hsf1, Heat shock factor protein, Schizosaccharomyces pombe

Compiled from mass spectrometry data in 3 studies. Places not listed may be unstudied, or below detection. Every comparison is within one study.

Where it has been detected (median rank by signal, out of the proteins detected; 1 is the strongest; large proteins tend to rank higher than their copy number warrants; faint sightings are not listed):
- cultured cells | rank 1700 of 3000 (2 studies, 1300 to 2100)

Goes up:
- thiamine (4 h, slp1 repression) vs 0 h [fission yeast p41-nmt1:slp1 cells grown in EMM]: 1.6× (n=4)
- thiamine (5 h, slp1 repression) vs 0 h [fission yeast p41-nmt1:slp1 cells grown in EMM]: 1.5× (n=4)